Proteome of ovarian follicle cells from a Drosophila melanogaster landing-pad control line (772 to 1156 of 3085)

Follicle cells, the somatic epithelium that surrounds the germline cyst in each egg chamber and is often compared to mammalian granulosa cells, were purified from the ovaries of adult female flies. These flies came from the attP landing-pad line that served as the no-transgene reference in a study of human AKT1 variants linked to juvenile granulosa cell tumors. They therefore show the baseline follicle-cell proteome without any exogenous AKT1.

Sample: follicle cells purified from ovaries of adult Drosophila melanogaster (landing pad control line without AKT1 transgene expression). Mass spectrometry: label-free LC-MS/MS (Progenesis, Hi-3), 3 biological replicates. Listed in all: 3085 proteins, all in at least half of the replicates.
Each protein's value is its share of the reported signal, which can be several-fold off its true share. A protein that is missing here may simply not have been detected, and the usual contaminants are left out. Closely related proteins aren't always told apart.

772. 18859875  190 ppm
773. 24645595 (Fmr1, isoform C)  190 ppm
774. 24649005  190 ppm
775. 62471723 (U3 small nuclear riboprotein factor 55K)  190 ppm
776. 386764188 (IGF-II mRNA-binding protein, isoform K)  190 ppm
777. 28574956  190 ppm
778. 24645474 (hyperplastic discs)  190 ppm
779. 21355591 (signal recognition particle protein 68)  190 ppm
780. 45555736 (RNA-binding protein 2, isoform C)  190 ppm
781. 24581429 (sorting nexin 1)  190 ppm
782. 17864514 (protein on ecdysone puffs, isoform B)  190 ppm
783. 28571728 (mitochondrial ribosomal protein L9)  190 ppm
784. 19920836 (equilibrative nucleoside transporter 2)  180 ppm
785. 24641079 (transport and golgi organization 5, isoform A)  180 ppm
786. 24655093  180 ppm
787. 21358457  180 ppm
788. 302565836  180 ppm
789. 24648872 (CG6439, isoform A)  180 ppm
790. 386766497 (nucleoporin 358, isoform B)  180 ppm
791. 28317149 (LD14392p, partial)  180 ppm
792. 21356161  180 ppm
793. 1280434 (hemomucin)  180 ppm
794. 17137600 (skpA, isoform A)  180 ppm
795. 386768254 (CG5174, isoform N)  180 ppm
796. 17737689 (mitochondrial ribosomal protein L15)  180 ppm
797. 227430446  180 ppm
798. 20129061 (ubiquilin)  180 ppm
799. 386771014 (CG10616, isoform B)  180 ppm
800. 24641198 (GTP-binding protein)  180 ppm
801. 281360654 (megalin, isoform A)  180 ppm
802. 28573133 (p24-related-2, isoform A)  180 ppm
803. 262360008  180 ppm
804. 17136446 (RNA polymerase I 135kD subunit)  180 ppm
805. 20129859 (translin)  180 ppm
806. 24651757 (CG2118, isoform A)  180 ppm
807. 17647675 (mitochondrial ribosomal protein L23, isoform A)  180 ppm
808. 24647052  180 ppm
809. 17946601  180 ppm
810. 24641132 (CG1637, isoform A)  180 ppm
811. 19920958 (mitochondrial ribosomal protein L51)  180 ppm
812. 17136240 (kinesin heavy chain)  180 ppm
813. 17648095 (ubiquitin C-terminal hydrolase, isoform A)  180 ppm
814. 19922444 (veil)  180 ppm
815. 21356475 (lethal (3) neo18, isoform A)  180 ppm
816. 24581168 (dynamin related protein 1, isoform A)  180 ppm
817. 24651924  180 ppm
818. 19922364 (Cysteinyl-tRNA synthetase)  180 ppm
819. 320545203 (Jwa ortholog, partial)  180 ppm
820. 24581165 (CG3214, isoform A)  170 ppm
821. 20129775 (CG2915, isoform A)  170 ppm
822. 21355515 (atlastin, isoform A)  170 ppm
823. 221510728  170 ppm
824. 17647875 (RNA polymerase I subunit)  170 ppm
825. 17137506 (Nonsense-mediated mRNA 3)  170 ppm
826. 24652780 (enigma)  170 ppm
827. 21357193  170 ppm
828. 24664469 (CTP synthase, isoform C)  170 ppm
829. 24646169 (Ectoderm-expressed 3)  170 ppm
830. 21357837 (ribosomal protein S5b, isoform A)  170 ppm
831. 24580896 (rieske iron-sulfur protein, isoform B)  170 ppm
832. 20151549  170 ppm
833. 21356231 (sucb)  170 ppm
834. 19921060  170 ppm
835. 17737681 (soluble NSF attachment protein)  170 ppm
836. 21357503 (piccolo)  170 ppm
837. 17136892 (vacuolar H[+] ATPase subunit 14-1)  170 ppm
838. 442629383 (mitochondrial acyl carrier protein 1, isoform C)  170 ppm
839. 24646446 (C-terminal binding protein, isoform A)  170 ppm
840. 21358269 (CG4300, isoform B)  170 ppm
841. 25009916  170 ppm
842. 24581357 (CG12400, isoform A)  170 ppm
843. 221307657  170 ppm
844. 17136456 (shaggy, isoform A)  170 ppm
845. 24641669  170 ppm
846. 2459912 (anon2C9)  170 ppm
847. 281361270 (like-AP180, isoform D)  170 ppm
848. 19921418 (endonuclease G inhibitor, isoform A)  170 ppm
849. 21356361 (arginine methyltransferase 1)  170 ppm
850. 223046574 (nucleoporin 160 kDa)  170 ppm
851. 17864488 (Glutaminyl-tRNA synthetase)  170 ppm
852. 18859819 (p24-related-1, isoform A)  170 ppm
853. 17137696 (COP9 complex homolog subunit 4, isoform A)  170 ppm
854. 24667711 (CG4365, isoform B)  170 ppm
855. 281365644  170 ppm
856. 24647665 (cellular repressor of E1A-stimulated genes, isoform A)  160 ppm
857. 25012207 (GM25447p, partial)  160 ppm
858. 17737419 (vasa intronic gene, isoform A)  160 ppm
859. 62472261 (Mi-2, isoform B)  160 ppm
860. 45551900 (tropomyosin 1, isoform E)  160 ppm
861. 24647229  160 ppm
862. 17981711 (upstream of RpIII128)  160 ppm
863. 28574177 (Rab14, isoform B)  160 ppm
864. 17137070 (Cyclin-dependent kinase 5)  160 ppm
865. 24648536 (CG17271, isoform A)  160 ppm
866. 21357171  160 ppm
867. 17647815 (cAMP-dependent protein kinase R2, isoform A)  160 ppm
868. 18860073  160 ppm
869. 17530815 (spaghetti squash)  160 ppm
870. 21356893  160 ppm
871. 21356111  160 ppm
872. 24641344  160 ppm
873. 20129349 (barrier to autointegration factor, isoform A)  160 ppm
874. 17137442 (KDEL receptor, isoform A)  160 ppm
875. 54650900  160 ppm
876. 28574063 (A kinase anchor protein 200, isoform D)  160 ppm
877. 21355797  160 ppm
878. 12006753 (phosphoglucomutase)  160 ppm
879. 24659341 (CG13551, isoform A)  160 ppm
880. 18860089 (eIF5, isoform B)  160 ppm
881. 221330172 (CG42336, isoform E)  160 ppm
882. 24656594  160 ppm
883. 20128875 (mucin related 2B, isoform A)  160 ppm
884. 157972 (NAD-dependent methylenetetrahydrofolate dehydrogenase-methenyltetrahydrofolate cyclohydrolase)  160 ppm
885. 17738257 (mitochondrial ribosomal protein S22)  150 ppm
886. 40215525  150 ppm
887. 21355331 (CG3529, isoform B)  150 ppm
888. 20129283 (CG11050, isoform A)  150 ppm
889. 116806318  150 ppm
890. 20130025 (glycerophosphate oxidase-1, isoform C)  150 ppm
891. 21356773  150 ppm
892. 24648329 (phagocyte signaling impaired)  150 ppm
893. 17945831  150 ppm
894. 17737543 (Actin-related protein 3, isoform A)  150 ppm
895. 21483408  150 ppm
896. 24641342  150 ppm
897. 51092037  150 ppm
898. 40215795  150 ppm
899. 21356521 (CG32075, isoform A)  150 ppm
900. 18859969 (membrane steroid binding protein, isoform A)  150 ppm
901. 45554576 (CG12065, isoform D)  150 ppm
902. 157658 (heat shock protein cognate 72)  150 ppm
903. 6760408 (r10h10-like protein TO42)  150 ppm
904. 24654465 (CG14482, isoform A)  150 ppm
905. 24644390  150 ppm
906. 17647925 (septin 1)  150 ppm
907. 386771285 (CG9674, isoform F)  150 ppm
908. 28574468 (Calpain-B, isoform A)  150 ppm
909. 21355323 (nesthocker)  150 ppm
910. 19920564 (lethal (2) s5379, isoform A)  150 ppm
911. 116007908 (mitochondrial ribosomal protein S5, isoform C)  150 ppm
912. 21358101 (CG1104, isoform A)  150 ppm
913. 19922626  150 ppm
914. 22024248  150 ppm
915. 226693421  150 ppm
916. 17137118 (noisette)  150 ppm
917. 19921772  150 ppm
918. 221379859  150 ppm
919. 17136288 (annexin X, isoform A)  150 ppm
920. 238550245  140 ppm
921. 17933740 (protein phosphatase 1 at 87B)  140 ppm
922. 18859967 (lipid storage droplet-2, isoform A)  140 ppm
923. 45549573  140 ppm
924. 23477359 (unknown)  140 ppm
925. 17136790 (mutagen-sensitive 209, isoform A)  140 ppm
926. 17737635 (reptin, isoform A)  140 ppm
927. 17737379 (misato)  140 ppm
928. 386767754 (CG7777, isoform C)  140 ppm
929. 21356075  140 ppm
930. 19922004 (Rpb5, isoform A)  140 ppm
931. 24667089 (Grasp65)  140 ppm
932. 24640413 (defective chorion 1, isoform A)  140 ppm
933. 19920728 (regulatory particle non-ATPase 11)  140 ppm
934. 18447513  140 ppm
935. 24762781 (painless, isoform A)  140 ppm
936. 18859625 (Bj1 protein, isoform A)  140 ppm
937. 21357927  140 ppm
938. 17738065 (mitochondrial transcription factor A, isoform A)  140 ppm
939. 21355751 (rhea, isoform F)  140 ppm
940. 21358381  140 ppm
941. 24582462 (iconoclast)  140 ppm
942. 17737843 (mitochondrial ribosomal protein L1)  140 ppm
943. 21356545 (ribosomal protein L24-like)  140 ppm
944. 18858079  140 ppm
945. 24583631 (Ge-1, isoform A)  140 ppm
946. 24663365  140 ppm
947. 24640442  140 ppm
948. 24640439  140 ppm
949. 17944396  140 ppm
950. 17647617 (minichromosome maintenance 7)  140 ppm
951. 24656772 (PHGPx, isoform D)  140 ppm
952. 28573018  140 ppm
953. 21392176  140 ppm
954. 24649759  140 ppm
955. 442620737 (CG13601, isoform B)  140 ppm
956. 17647249 (Cdc42, isoform A)  140 ppm
957. 24585803 (CG3107, isoform A)  140 ppm
958. 24581463 (CG17593, isoform A)  140 ppm
959. 19528613  140 ppm
960. 21356393  140 ppm
961. 17648049 (transferrin 2)  140 ppm
962. 45550591  140 ppm
963. 17647677 (mitochondrial ribosomal protein L24)  140 ppm
964. 22026970 (Acyl-CoA synthetase long-chain, isoform B)  140 ppm
965. 323301192  140 ppm
966. 17945185  130 ppm
967. 19921802 (nucleoporin 50)  130 ppm
968. 21356737 (succinic semialdehyde dehydrogenase, isoform A)  130 ppm
969. 17647555 (kinesin light chain, isoform A)  130 ppm
970. 442634188 (ADP-ribosylation factor GTPase activating protein 3, isoform H)  130 ppm
971. 21357265 (sorting nexin 3)  130 ppm
972. 24641480 (ubiquitin-specific protease 7)  130 ppm
973. 24657891  130 ppm
974. 18543295 (eIF2B-beta)  130 ppm
975. 24643061 (Histidyl-tRNA synthetase, isoform A)  130 ppm
976. 24582773 (oligosaccharide transferase gamma subunit)  130 ppm
977. 21356169  130 ppm
978. 90855695  130 ppm
979. 18860011 (CG9911, isoform A)  130 ppm
980. 54650598  130 ppm
981. 24654874 (CG13900, isoform A)  130 ppm
982. 19921132  130 ppm
983. 24645663 (slender lobes, isoform B)  130 ppm
984. 17530883 (GIP-like)  130 ppm
985. 18543299 (tiny tim 50)  130 ppm
986. 19921952 (CG12134, isoform A)  130 ppm
987. 281362442 (jaguar, isoform H)  130 ppm
988. 17137220  130 ppm
989. 17137576  130 ppm
990. 332000065  130 ppm
991. 1359614 (ubiquitin conjugating enzyme)  130 ppm
992. 20128865  130 ppm
993. 24640098 (wuho)  130 ppm
994. 161076949 (fasciclin 3, isoform D)  130 ppm
995. 18543311 (CG2875, isoform A)  130 ppm
996. 17736973 (Rab5, isoform E)  130 ppm
997. 161076409 (Acetyl-CoA carboxylase, isoform D)  130 ppm
998. 19921924 (CG1902, isoform A)  130 ppm
999. 24664683  130 ppm
1000. 24648289 (CG4538, isoform A)  130 ppm
1001. 45549100 (pterin-4a-carbinolamine dehydratase)  130 ppm
1002. 24641946 (mitochondrial ribosomal protein L38)  130 ppm
1003. 19920954  130 ppm
1004. 19920756 (clot, isoform A)  130 ppm
1005. 28317200 (GM01838p, partial)  130 ppm
1006. 152014915 (signal peptide peptidase)  130 ppm
1007. 24652901 (small ribonucleoprotein particle protein SmD3)  130 ppm
1008. 24666836  130 ppm
1009. 21356081 (CG2604, isoform A)  130 ppm
1010. 16767982  130 ppm
1011. 116811645  120 ppm
1012. 16183595  120 ppm
1013. 24762396 (structure specific recognition protein)  120 ppm
1014. 19921466  120 ppm
1015. 21358605 (eIF2B-alpha)  120 ppm
1016. 24583722 (vacuolar H[+] ATPase subunit 100-5, isoform A)  120 ppm
1017. 24649454  120 ppm
1018. 17864182 (ADP ribosylation factor 102F, isoform A)  120 ppm
1019. 45551424 (spoonbill, isoform C)  120 ppm
1020. 10190801  120 ppm
1021. 21355533 (CG8108, isoform B)  120 ppm
1022. 21355531  120 ppm
1023. 19921734  120 ppm
1024. 24655527 (coracle, isoform A)  120 ppm
1025. 202028539  120 ppm
1026. 19920712  120 ppm
1027. 24640652 (Palmitoyl-protein thioesterase 1)  120 ppm
1028. 17977676 (mitochondrial ribosomal protein S31)  120 ppm
1029. 24648347 (CG4390, isoform A)  120 ppm
1030. 20129237  120 ppm
1031. 24645407  120 ppm
1032. 19921348 (PRL-1, isoform B)  120 ppm
1033. 17647683 (mitochondrial ribosomal protein S16, isoform A)  120 ppm
1034. 18859837 (peroxisomal multifunctional enzyme type 2)  120 ppm
1035. 17737561 (ubiquitin fusion-degradation 1-like)  120 ppm
1036. 379699050  120 ppm
1037. 22026807 (Dicer-2)  120 ppm
1038. 221458445 (CG13850, isoform A)  120 ppm
1039. 19922902 (Letm1, isoform B)  120 ppm
1040. 17864128 (Saposin-related, isoform A)  120 ppm
1041. 62862480  120 ppm
1042. 24639833 (RNA-binding protein 4F, isoform A)  120 ppm
1043. 20130173  120 ppm
1044. 221330822 (karst, isoform E)  120 ppm
1045. 24648015  120 ppm
1046. 24642961 (wings up A, isoform A)  120 ppm
1047. 19921456  120 ppm
1048. 21358401  120 ppm
1049. 27820099 (GH02880p, partial)  120 ppm
1050. 17933742 (lethal (2) 35Bg)  120 ppm
1051. 18858027  120 ppm
1052. 19922660  120 ppm
1053. 17647667 (mitochondrial ribosomal protein L10)  120 ppm
1054. 17647149 (alien, isoform B)  120 ppm
1055. 18859661 (pudgy, isoform A)  120 ppm
1056. 119638219  120 ppm
1057. 1621615 (U2 snRNP auxiliary factor)  120 ppm
1058. 20129125 (CG3436, isoform A)  120 ppm
1059. 21358275 (CG9922, isoform A)  120 ppm
1060. 17137550  120 ppm
1061. 19923042 (CG9186, isoform B)  110 ppm
1062. 17933746 (protein phosphatase D3, isoform A)  110 ppm
1063. 24642645 (mitochondrial ribosomal protein L22)  110 ppm
1064. 24665233 (mitochondrial ribosomal protein S34)  110 ppm
1065. 24655535 (windbeutel)  110 ppm
1066. 17136904 (lesswright, isoform A)  110 ppm
1067. 18543283  110 ppm
1068. 27819763 (SD01117p, partial)  110 ppm
1069. 19922382 (CG7997, isoform A)  110 ppm
1070. 20130317  110 ppm
1071. 18858163  110 ppm
1072. 19922100 (nucleoporin 54)  110 ppm
1073. 24648790  110 ppm
1074. 17945777  110 ppm
1075. 20151845  110 ppm
1076. 21355973 (CG7185, isoform A)  110 ppm
1077. 21064663  110 ppm
1078. 386769320 (Snx6, isoform B)  110 ppm
1079. 158332 (RNA polymerase II)  110 ppm
1080. 386766857 (hephaestus, isoform Y)  110 ppm
1081. 24652825 (megator, isoform A)  110 ppm
1082. 24664933 (arflike at 72A)  110 ppm
1083. 17864390 (separation anxiety)  110 ppm
1084. 18858223  110 ppm
1085. 17137090 (actin 87E, isoform A)  110 ppm
1086. 21357079 (dipeptidase C)  110 ppm
1087. 24664391 (proteasome beta2 subunit)  110 ppm
1088. 24649579 (twin, isoform C)  110 ppm
1089. 24653506 (mitochondrial ribosomal protein L53)  110 ppm
1090. 21357745 (Glutamine:fructose-6-phosphate aminotransferase 2)  110 ppm
1091. 24667974 (putzig, isoform A)  110 ppm
1092. 20129681 (CG9248, isoform B)  110 ppm
1093. 24646365 (members only)  110 ppm
1094. 28573762  110 ppm
1095. 28317166 (LD03471p, partial)  110 ppm
1096. 51091987  110 ppm
1097. 24647436 (CG14894, isoform A)  110 ppm
1098. 21357237  110 ppm
1099. 18858059  110 ppm
1100. 21356579  110 ppm
1101. 19922352  110 ppm
1102. 271550422  110 ppm
1103. 532788 (RNA binding protein)  110 ppm
1104. 19920798  110 ppm
1105. 21355439  110 ppm
1106. 116008420 (nucleoporin 98-96, isoform A)  110 ppm
1107. 17737335 (casein kinase ialpha, isoform B)  110 ppm
1108. 17933744 (mitochondrial ribosomal protein L4)  110 ppm
1109. 18860035 (dynein light intermediate chain, isoform A)  110 ppm
1110. 24644349 (sec23, isoform A)  110 ppm
1111. 24668014  110 ppm
1112. 21357041  110 ppm
1113. 28574757 (chromator, isoform A)  110 ppm
1114. 17136646 (vinculin)  110 ppm
1115. 21358455 (alphabet, isoform E)  110 ppm
1116. 21357767  100 ppm
1117. 24583901 (CG5446, isoform A)  100 ppm
1118. 25012413 (RE13429p, partial)  100 ppm
1119. 40215675  100 ppm
1120. 18859851 (rings lost)  100 ppm
1121. 17137424 (Phenylalanyl-tRNA synthetase)  100 ppm
1122. 17737997 (moira, isoform A)  100 ppm
1123. 21357707  100 ppm
1124. 21355709 (mitochondrial ribosomal protein L45)  100 ppm
1125. 24664720  100 ppm
1126. 17137132 (minichromosome maintenance 2)  100 ppm
1127. 17946332  100 ppm
1128. 24668389 (CG7414, isoform A)  100 ppm
1129. 194865980  100 ppm
1130. 28571526 (CG31549, isoform A)  100 ppm
1131. 45551845 (CG31472, isoform A)  100 ppm
1132. 17862990  100 ppm
1133. 21357643 (CG7470, isoform A)  100 ppm
1134. 21358617  100 ppm
1135. 24584213 (mitochondrial ribosomal protein S23)  100 ppm
1136. 17933686 (macroglobulin complement-related)  100 ppm
1137. 17137582 (farnesyl pyrophosphate synthase)  100 ppm
1138. 17137312 (surfeit 4, isoform A)  100 ppm
1139. 17530827 (minichromosome maintenance 6)  100 ppm
1140. 17864458 (optic ganglion reduced, isoform A)  100 ppm
1141. 17946702  100 ppm
1142. 28574878 (CG6512, isoform A)  100 ppm
1143. 24655662 (crammer)  100 ppm
1144. 372099929  100 ppm
1145. 24662364 (Aps, isoform A)  100 ppm
1146. 20129011 (amun, isoform C)  100 ppm
1147. 24581591 (CG3714, isoform C)  100 ppm
1148. 17986025 (mitochondrial ribosomal protein S25)  100 ppm
1149. 1154645 (unnamed protein product)  99 ppm
1150. 359280008  99 ppm
1151. 386764548 (U2 small nuclear riboprotein auxiliary factor 50, isoform B)  99 ppm
1152. 24643462 (short wing, isoform J)  99 ppm
1153. 24655606  99 ppm
1154. 3065729 (clathrin light chain)  98 ppm
1155. 386768486 (CG3499, isoform C)  98 ppm
1156. 17737310 (lethal (1) 10Bb)  97 ppm